== Human ReNcell neural progenitors in 3D culture: day 3 versus day 0 of neuronal induction [1-377 of 1886] ==

ReNcell VM cells, immortalised human neural progenitors from fetal ventral midbrain, were grown in a 3D-optimised culture system. The study reported that this system favours neuronal maturation over flat culture. Cultures three days after neuronal induction are compared with those at the start of induction.

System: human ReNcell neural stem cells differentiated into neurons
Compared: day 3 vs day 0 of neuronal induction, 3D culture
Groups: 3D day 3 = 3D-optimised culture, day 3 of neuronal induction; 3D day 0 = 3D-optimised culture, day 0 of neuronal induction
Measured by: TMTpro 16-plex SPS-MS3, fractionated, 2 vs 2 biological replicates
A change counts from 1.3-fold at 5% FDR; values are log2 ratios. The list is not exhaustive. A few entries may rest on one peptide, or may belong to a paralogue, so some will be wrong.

Of 7295 proteins compared, 992 were higher and 894 lower in “3D day 3” than in “3D day 0”.

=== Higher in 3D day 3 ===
BBOX1	+4.5, 2/2 agree, q=0.04
ADCY7	+3.4, 2/2 agree, q=0.01
NCAN	+3.3, 2/2 agree, q=0.01
TNR	+3.3, 2/2 agree, q=0.01
HEPACAM	+3.1, 2/2 agree, q=0.01
ADCY2	+3.1, 2/2 agree, q=0.01
EPHB1	+3.1, 2/2 agree, q=0.01
NTRK2	+3.0, 2/2 agree, q=0.01
KCNN3	+3.0, 2/2 agree, q=0.01
DTHD1	+2.9, 2/2 agree, q=0.01
TGFB2	+2.8, 2/2 agree, q=0.01
DHRS3	+2.7, 2/2 agree, q=0.01
VEPH1	+2.7, 2/2 agree, q=0.01
S1PR1	+2.7, 2/2 agree, q=0.02
CALB1	+2.7, 2/2 agree, q=0.01
ACSL6	+2.6, 2/2 agree, q=0.01
IRAG1	+2.6, 2/2 agree, q=0.01
APOE	+2.6, 2/2 agree, q=0.01
CSPG5	+2.5, 2/2 agree, q=0.01
SNCAIP	+2.5, 2/2 agree, q=0.01
BCAN	+2.5, 2/2 agree, q=0.01
SMOC1	+2.5, 2/2 agree, q=0.01
ADCY8	+2.5, 2/2 agree, q=0.02
FZD2	+2.4, 2/2 agree, q=0.01
EGFR	+2.4, 2/2 agree, q=0.01
PPP2R2B	+2.4, 2/2 agree, q=0.01
PHYHIPL	+2.3, 2/2 agree, q=0.01
ADCYAP1R1	+2.3, 2/2 agree, q=0.01
ANOS1	+2.3, 2/2 agree, q=0.01
PCDH8	+2.3, 2/2 agree, q=0.01
QPRT	+2.3, 2/2 agree, q=0.01
PPP1R1B	+2.3, 2/2 agree, q=0.03
SLC1A4	+2.2, 2/2 agree, q=0.02
SEPTIN3	+2.2, 2/2 agree, q=0.01
NEBL	+2.2, 2/2 agree, q=0.01
OGFRL1	+2.2, 2/2 agree, q=0.01
VCAM1	+2.1, 2/2 agree, q=0.01
NDRG2	+2.1, 2/2 agree, q=0.01
GM2A	+2.1, 2/2 agree, q=0.03
EFHD1	+2.1, 2/2 agree, q=0.01
PRODH	+2.0, 2/2 agree, q=0.01
MFGE8	+2.0, 2/2 agree, q=0.01
DCX	+2.0, 2/2 agree, q=0.01
RGMA	+1.9, 2/2 agree, q=0.02
SLC15A2	+1.9, 2/2 agree, q=0.01
C2orf72	+1.9, 2/2 agree, q=0.01
PLXNA2	+1.9, 2/2 agree, q=0.01
TGM2	+1.9, 2/2 agree, q=0.01
CALB2	+1.9, 2/2 agree, q=0.03
GNAO1	+1.9, 2/2 agree, q=0.01
ABCA1	+1.9, 2/2 agree, q=0.01
MAP6	+1.9, 2/2 agree, q=0.01
BAIAP3	+1.8, 2/2 agree, q=0.01
ALDH6A1	+1.8, 2/2 agree, q=0.01
ABAT	+1.8, 2/2 agree, q=0.01
GABBR2	+1.8, 2/2 agree, q=0.01
GPR37L1	+1.8, 2/2 agree, q=0.01
CDO1	+1.7, 2/2 agree, q=0.01
CRLF1	+1.7, 2/2 agree, q=0.01
BDNF	+1.7, 2/2 agree, q=0.03
ARHGEF37	+1.7, 2/2 agree, q=0.02
PLXNA4	+1.7, 2/2 agree, q=0.01
MASP1	+1.7, 2/2 agree, q=0.01
GPM6A	+1.7, 2/2 agree, q=0.02
CA8	+1.7, 2/2 agree, q=0.02
ANGPTL4	+1.7, 2/2 agree, q=0.01
GDPD2	+1.7, 2/2 agree, q=0.01
PLPP3	+1.7, 2/2 agree, q=0.01
NCAM1	+1.7, 2/2 agree, q=0.02
EEPD1	+1.7, 2/2 agree, q=0.01
PPL	+1.7, 2/2 agree, q=0.05
FGFR2	+1.6, 2/2 agree, q=0.01
TPPP	+1.6, 2/2 agree, q=0.01
RFTN2	+1.6, 2/2 agree, q=0.01
AGRN	+1.6, 2/2 agree, q=0.01
CPLX1	+1.6, 2/2 agree, q=0.02
ADD3	+1.6, 2/2 agree, q=0.01
AKR1C1	+1.6, 2/2 agree, q=0.04
EFNB3	+1.6, 2/2 agree, q=0.02
TTYH1	+1.6, 2/2 agree, q=0.01
SLC4A4	+1.6, 2/2 agree, q=0.01
PLSCR4	+1.6, 2/2 agree, q=0.02
MAOB	+1.6, 2/2 agree, q=0.01
CLU	+1.6, 2/2 agree, q=0.01
SNTA1	+1.6, 2/2 agree, q=0.02
AKR1C3	+1.6, 2/2 agree, q=0.02
CDC42EP4	+1.6, 2/2 agree, q=0.01
BASP1	+1.6, 2/2 agree, q=0.02
ASAH1	+1.6, 2/2 agree, q=0.02
GUCY1B1	+1.6, 2/2 agree, q=0.02
PTGDS	+1.6, 2/2 agree, q=0.01
CRABP1	+1.6, 2/2 agree, q=0.03
IDUA	+1.5, 2/2 agree, q=0.01
SPARCL1	+1.5, 2/2 agree, q=0.01
CRISPLD1	+1.5, 2/2 agree, q=0.01
IFIT2	+1.5, 2/2 agree, q=0.01
BMPR1B	+1.5, 2/2 agree, q=0.01
OPHN1	+1.5, 2/2 agree, q=0.01
IGFBP7	+1.5, 2/2 agree, q=0.01
SLC44A2	+1.5, 2/2 agree, q=0.03
ARSG	+1.5, 2/2 agree, q=0.01
WWC1	+1.5, 2/2 agree, q=0.01
COL26A1	+1.5, 2/2 agree, q=0.01
ALDH1L1	+1.5, 2/2 agree, q=0.01
TPP1	+1.5, 2/2 agree, q=0.01
CHDH	+1.5, 2/2 agree, q=0.03
ILDR2	+1.5, 2/2 agree, q=0.03
ATP2B4	+1.5, 2/2 agree, q=0.01
LEFTY2	+1.5, 2/2 agree, q=0.01
LIPG	+1.5, 2/2 agree, q=0.04
CDKN1B	+1.5, 2/2 agree, q=0.01
PRR36	+1.5, 2/2 agree, q=0.02
CEP290	+1.5, 2/2 agree, q=0.01
ELAVL4	+1.4, 2/2 agree, q=0.02
LRP2	+1.4, 2/2 agree, q=0.01
PCDH7	+1.4, 2/2 agree, q=0.02
SYNPO	+1.4, 2/2 agree, q=0.01
SIAE	+1.4, 2/2 agree, q=0.01
SSC5D	+1.4, 2/2 agree, q=0.01
AK7	+1.4, 2/2 agree, q=0.01
RASA4	+1.4, 2/2 agree, q=0.01
TK2	+1.4, 2/2 agree, q=0.02
FUCA1	+1.4, 2/2 agree, q=0.01
CA14	+1.4, 2/2 agree, q=0.01
C11orf96	+1.4, 2/2 agree, q=0.01
ARSA	+1.4, 2/2 agree, q=0.01
CBFA2T3	+1.4, 2/2 agree, q=0.02
PLP1	+1.4, 2/2 agree, q=0.01
GPM6B	+1.4, 2/2 agree, q=0.01
LAMA2	+1.4, 2/2 agree, q=0.01
RRAGD	+1.4, 2/2 agree, q=0.01
TANGO2	+1.4, 2/2 agree, q=0.02
CNTFR	+1.4, 2/2 agree, q=0.01
PBXIP1	+1.4, 2/2 agree, q=0.01
WNT5A	+1.4, 2/2 agree, q=0.01
PLCD1	+1.4, 2/2 agree, q=0.01
COL18A1	+1.4, 2/2 agree, q=0.01
NEK11	+1.4, 2/2 agree, q=0.01
METRN	+1.4, 2/2 agree, q=0.01
IGSF8	+1.4, 2/2 agree, q=0.01
CRYM	+1.3, 2/2 agree, q=0.01
CDKN2C	+1.3, 2/2 agree, q=0.02
HTRA1	+1.3, 2/2 agree, q=0.03
MAPK8IP3	+1.3, 2/2 agree, q=0.01
GLB1	+1.3, 2/2 agree, q=0.01
DAG1	+1.3, 2/2 agree, q=0.01
HKDC1	+1.3, 2/2 agree, q=0.01
NR2F1	+1.3, 2/2 agree, q=0.01
HSPG2	+1.3, 2/2 agree, q=0.02
TMCC3	+1.3, 2/2 agree, q=0.01
NRBP2	+1.3, 2/2 agree, q=0.01
ELAVL3	+1.3, 2/2 agree, q=0.02
H1-0	+1.3, 2/2 agree, q=0.03
SCGN	+1.3, 2/2 agree, q=0.02
NAGA	+1.3, 2/2 agree, q=0.01
GATM	+1.3, 2/2 agree, q=0.01
DPP7	+1.3, 2/2 agree, q=0.01
PALMD	+1.3, 2/2 agree, q=0.02
PDGFC	+1.3, 2/2 agree, q=0.01
MEGF10	+1.3, 2/2 agree, q=0.01
LYPD1	+1.3, 2/2 agree, q=0.01
PALM	+1.3, 2/2 agree, q=0.01
GALC	+1.3, 2/2 agree, q=0.01
ZFP36L1	+1.3, 2/2 agree, q=0.01
TTYH2	+1.3, 2/2 agree, q=0.01
PRCP	+1.3, 2/2 agree, q=0.01
ARMH4	+1.3, 2/2 agree, q=0.01
FGD3	+1.3, 2/2 agree, q=0.01
SEMA3A	+1.3, 2/2 agree, q=0.01
PAG1	+1.3, 2/2 agree, q=0.02
EPHA7	+1.3, 2/2 agree, q=0.01
CNTN2	+1.3, 2/2 agree, q=0.02
PGM5	+1.3, 2/2 agree, q=0.01
NMNAT3	+1.3, 2/2 agree, q=0.02
SPAG1	+1.3, 2/2 agree, q=0.01
ATP1A2	+1.3, 2/2 agree, q=0.02
FHL1	+1.3, 2/2 agree, q=0.01
ZMYND12	+1.3, 2/2 agree, q=0.01
TCP11L2	+1.3, 2/2 agree, q=0.01
ARHGEF10L	+1.3, 2/2 agree, q=0.01
FAT3	+1.3, 2/2 agree, q=0.01
RND3	+1.3, 2/2 agree, q=0.01
ITGB8	+1.2, 2/2 agree, q=0.01
DIRAS2	+1.2, 2/2 agree, q=0.02
TINAGL1	+1.2, 2/2 agree, q=0.02
GAA	+1.2, 2/2 agree, q=0.01
TMEM132E	+1.2, 2/2 agree, q=0.02
AGT	+1.2, 2/2 agree, q=0.01
IFIT1	+1.2, 2/2 agree, q=0.02

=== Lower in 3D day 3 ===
LZTS1	-3.5, 2/2 agree, q=0.01
GMNN	-3.2, 2/2 agree, q=0.01
ID1	-3.0, 2/2 agree, q=0.02
RRM2	-2.9, 2/2 agree, q=0.01
TPX2	-2.8, 2/2 agree, q=0.01
KIFC1	-2.6, 2/2 agree, q=0.01
DUSP6	-2.5, 2/2 agree, q=0.01
CCND1	-2.2, 2/2 agree, q=0.02
CCNB1	-2.1, 2/2 agree, q=0.01
TFAP4	-2.1, 2/2 agree, q=0.01
CENPU	-2.1, 2/2 agree, q=0.01
SEMA7A	-2.1, 2/2 agree, q=0.01
CKAP2	-2.1, 2/2 agree, q=0.01
PNMA2	-2.0, 2/2 agree, q=0.01
IGFBP5	-2.0, 2/2 agree, q=0.01
TOP2A	-2.0, 2/2 agree, q=0.01
MKI67	-1.9, 2/2 agree, q=0.01
CHAF1A	-1.9, 2/2 agree, q=0.01
ARAP3	-1.9, 2/2 agree, q=0.02
CHEK1	-1.9, 2/2 agree, q=0.01
CDCA7L	-1.8, 2/2 agree, q=0.01
AMD1	-1.8, 2/2 agree, q=0.02
WEE1	-1.8, 2/2 agree, q=0.01
DCBLD2	-1.7, 2/2 agree, q=0.01
GRB10	-1.7, 2/2 agree, q=0.01
FBLIM1	-1.7, 2/2 agree, q=0.01
DLGAP5	-1.7, 2/2 agree, q=0.02
SCG2	-1.7, 2/2 agree, q=0.01
RGS14	-1.6, 2/2 agree, q=0.01
CCNA2	-1.6, 2/2 agree, q=0.01
YBX3	-1.6, 2/2 agree, q=0.01
CDC42EP3	-1.6, 2/2 agree, q=0.01
STK17A	-1.6, 2/2 agree, q=0.01
TNFRSF12A	-1.6, 2/2 agree, q=0.02
GLS	-1.6, 2/2 agree, q=0.01
CD320	-1.6, 2/2 agree, q=0.02
SPRY1	-1.6, 2/2 agree, q=0.01
IGFBP2	-1.6, 2/2 agree, q=0.01
JUND	-1.6, 2/2 agree, q=0.01
MMP2	-1.6, 2/2 agree, q=0.03
UHRF1	-1.5, 2/2 agree, q=0.01
JPT1	-1.5, 2/2 agree, q=0.01
FANCI	-1.5, 2/2 agree, q=0.01
MGAT5	-1.5, 2/2 agree, q=0.01
GPATCH4	-1.5, 2/2 agree, q=0.01
DSCC1	-1.5, 2/2 agree, q=0.04
TIMELESS	-1.5, 2/2 agree, q=0.02
ARHGEF2	-1.5, 2/2 agree, q=0.01
SPAG5	-1.4, 2/2 agree, q=0.02
TRAF4	-1.4, 2/2 agree, q=0.01
LTV1	-1.4, 2/2 agree, q=0.01
CCDC85B	-1.4, 2/2 agree, q=0.01
CDC20	-1.4, 2/2 agree, q=0.02
SLX9	-1.4, 2/2 agree, q=0.01
MND1	-1.4, 2/2 agree, q=0.03
DHPS	-1.4, 2/2 agree, q=0.01
PCNA	-1.4, 2/2 agree, q=0.01
PSMC3IP	-1.4, 2/2 agree, q=0.04
ATAD2	-1.4, 2/2 agree, q=0.01
ZFAND6	-1.4, 2/2 agree, q=0.01
UBE2S	-1.3, 2/2 agree, q=0.01
PLCE1	-1.3, 2/2 agree, q=0.01
RBIS	-1.3, 2/2 agree, q=0.01
ACLY	-1.3, 2/2 agree, q=0.01
CDCA8	-1.3, 2/2 agree, q=0.01
RRP36	-1.3, 2/2 agree, q=0.01
KIF2C	-1.3, 2/2 agree, q=0.01
BUD23	-1.3, 2/2 agree, q=0.01
NUF2	-1.3, 2/2 agree, q=0.01
EXTL3	-1.3, 2/2 agree, q=0.01
GLB1L2	-1.3, 2/2 agree, q=0.01
MCM6	-1.3, 2/2 agree, q=0.01
MCM7	-1.3, 2/2 agree, q=0.01
POLA1	-1.3, 2/2 agree, q=0.01
RGS10	-1.3, 2/2 agree, q=0.01
ADGRE5	-1.2, 2/2 agree, q=0.01
FOSL1	-1.2, 2/2 agree, q=0.01
BAZ1A	-1.2, 2/2 agree, q=0.01
AKIRIN2	-1.2, 2/2 agree, q=0.01
SLAIN1	-1.2, 2/2 agree, q=0.02
BIRC5	-1.2, 2/2 agree, q=0.01
MCM2	-1.2, 2/2 agree, q=0.01
SINHCAF	-1.2, 2/2 agree, q=0.01
UBE2E1	-1.2, 2/2 agree, q=0.01
PBX2	-1.2, 2/2 agree, q=0.01
CKS1B	-1.2, 2/2 agree, q=0.02
ITPRIP	-1.2, 2/2 agree, q=0.02
MCM5	-1.2, 2/2 agree, q=0.01
POLR1G	-1.2, 2/2 agree, q=0.01
TMSB10	-1.2, 2/2 agree, q=0.04
ZCCHC3	-1.2, 2/2 agree, q=0.02
MCM4	-1.2, 2/2 agree, q=0.02
MCM3	-1.2, 2/2 agree, q=0.04
PINX1	-1.2, 2/2 agree, q=0.01
SPAG7	-1.2, 2/2 agree, q=0.02
LHFPL3	-1.2, 2/2 agree, q=0.02
CHAF1B	-1.2, 2/2 agree, q=0.01
CGREF1	-1.2, 2/2 agree, q=0.01
INCENP	-1.2, 2/2 agree, q=0.02
DHX37	-1.2, 2/2 agree, q=0.01
SERPINF1	-1.2, 2/2 agree, q=0.01
CMSS1	-1.2, 2/2 agree, q=0.01
RNASEH2A	-1.1, 2/2 agree, q=0.01
NOL12	-1.1, 2/2 agree, q=0.03
LONRF2	-1.1, 2/2 agree, q=0.02
HLTF	-1.1, 2/2 agree, q=0.01
PBK	-1.1, 2/2 agree, q=0.01
KNOP1	-1.1, 2/2 agree, q=0.01
GINS1	-1.1, 2/2 agree, q=0.04
NOP16	-1.1, 2/2 agree, q=0.01
GADD45A	-1.1, 2/2 agree, q=0.02
DUT	-1.1, 2/2 agree, q=0.01
GRAMD1C	-1.1, 2/2 agree, q=0.02
FBLN2	-1.1, 2/2 agree, q=0.02
NEPRO	-1.1, 2/2 agree, q=0.02
NOA1	-1.1, 2/2 agree, q=0.02
PEAK1	-1.1, 2/2 agree, q=0.01
BOP1	-1.1, 2/2 agree, q=0.01
NOC4L	-1.1, 2/2 agree, q=0.01
PTX3	-1.1, 2/2 agree, q=0.02
CCDC86	-1.1, 2/2 agree, q=0.05
ASF1B	-1.1, 2/2 agree, q=0.02
BYSL	-1.1, 2/2 agree, q=0.01
ESF1	-1.1, 2/2 agree, q=0.01
EN1	-1.0, 2/2 agree, q=0.02
GALNT7	-1.0, 2/2 agree, q=0.01
DOT1L	-1.0, 2/2 agree, q=0.04
GINS3	-1.0, 2/2 agree, q=0.01
PDCD2	-1.0, 2/2 agree, q=0.02
UTP14A	-1.0, 2/2 agree, q=0.01
HELLS	-1.0, 2/2 agree, q=0.02
HELZ2	-1.0, 2/2 agree, q=0.03
TOGARAM1	-1.0, 2/2 agree, q=0.02
NSRP1	-1.0, 2/2 agree, q=0.05
ANLN	-1.0, 2/2 agree, q=0.02
DDX21	-1.0, 2/2 agree, q=0.01
POLE4	-1.0, 2/2 agree, q=0.02
FANCD2	-1.0, 2/2 agree, q=0.01
PUS7	-1.0, 2/2 agree, q=0.01
WDHD1	-1.0, 2/2 agree, q=0.01
SYNJ2	-1.0, 2/2 agree, q=0.01
GNL2	-1.0, 2/2 agree, q=0.01
B4GALT1	-1.0, 2/2 agree, q=0.01
HMMR	-1.0, 2/2 agree, q=0.05
DCTPP1	-1.0, 2/2 agree, q=0.01
AKAP8	-1.0, 2/2 agree, q=0.03
TIMM8B	-1.0, 2/2 agree, q=0.01
HAT1	-1.0, 2/2 agree, q=0.02
CENPH	-1.0, 2/2 agree, q=0.02
POP7	-1.0, 2/2 agree, q=0.02
PAIP2	-1.0, 2/2 agree, q=0.04
TRIR	-1.0, 2/2 agree, q=0.01
DHFR	-1.0, 2/2 agree, q=0.02
NOCT	-1.0, 2/2 agree, q=0.01
HOMER2	-1.0, 2/2 agree, q=0.01
PIAS4	-1.0, 2/2 agree, q=0.01
KPNA2	-1.0, 2/2 agree, q=0.02
LIG1	-1.0, 2/2 agree, q=0.02
KRI1	-1.0, 2/2 agree, q=0.01
CENPX	-1.0, 2/2 agree, q=0.03
NOP14	-1.0, 2/2 agree, q=0.02
MRTO4	-1.0, 2/2 agree, q=0.01
UTP25	-1.0, 2/2 agree, q=0.01
WDR89	-1.0, 2/2 agree, q=0.01
CENPF	-1.0, 2/2 agree, q=0.01
LRP8	-1.0, 2/2 agree, q=0.01
NOP53	-1.0, 2/2 agree, q=0.04
UBE2T	-1.0, 2/2 agree, q=0.03
LIMD2	-1.0, 2/2 agree, q=0.03
TANC1	-1.0, 2/2 agree, q=0.02
GPX3	-1.0, 2/2 agree, q=0.04
CCNL2	-1.0, 2/2 agree, q=0.04
WDR43	-1.0, 2/2 agree, q=0.03
SPOUT1	-1.0, 2/2 agree, q=0.01
LZTS2	-1.0, 2/2 agree, q=0.01
BCCIP	-1.0, 2/2 agree, q=0.02
NCAPH	-1.0, 2/2 agree, q=0.02
HOXB4	-1.0, 2/2 agree, q=0.04
NIFK	-1.0, 2/2 agree, q=0.01
MTHFD2	-1.0, 2/2 agree, q=0.02
EEF2K	-1.0, 2/2 agree, q=0.05
POLE3	-1.0, 2/2 agree, q=0.02
NUFIP1	-1.0, 2/2 agree, q=0.02
CSRP2	-1.0, 2/2 agree, q=0.02
TFB2M	-1.0, 2/2 agree, q=0.02
APBA3	-1.0, 2/2 agree, q=0.01
MLLT11	-1.0, 2/2 agree, q=0.02
TACC3	-1.0, 2/2 agree, q=0.02

Brain extracellular-matrix proteoglycans (NCAN, BCAN, TNR) rise together with NTRK2, APOE, EGFR and several adenylate cyclases, a pattern typical of maturing glial and neuronal cells. Proliferation proteins such as GMNN, RRM2, TPX2, MKI67 and TOP2A decrease.